## Neurospora crassa Large ribosomal subunit protein uL5m (mrpl7)

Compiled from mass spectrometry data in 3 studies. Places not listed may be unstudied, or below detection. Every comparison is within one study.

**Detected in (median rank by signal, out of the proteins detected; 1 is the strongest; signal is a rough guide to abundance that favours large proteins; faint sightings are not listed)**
• cultured cells [#900 of 3200 (2 studies, 590 to 1200)]
• conidia [#1400 of 3600 (1 study)]
• mycelium [#1500 of 3600 (1 study)]